Title: vma1 (V-type proton ATPase catalytic subunit A) in Schizosaccharomyces pombe

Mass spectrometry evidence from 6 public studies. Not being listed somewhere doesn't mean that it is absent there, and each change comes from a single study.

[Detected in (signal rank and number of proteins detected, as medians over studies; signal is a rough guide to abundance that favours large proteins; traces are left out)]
- cultured cells	no. 220 of 1800 (4 studies, 120 to 260)

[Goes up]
- Schizosaccharomyces pombe whole-cell lysates | phosphate-free medium for 8 h vs before starvation | 1.3x
- Schizosaccharomyces pombe whole-cell lysates | phosphate-free medium for 12 h vs before starvation | 1.5x
- Schizosaccharomyces pombe whole-cell lysates | phosphate-free medium for 24 h vs before starvation | 1.8x
- culture medium of Schizosaccharomyces pombe cells grown in defined synthetic medium for 12 h | phosphate starvation for 12 h vs phosphate-replete medium | 2.7x (n=3)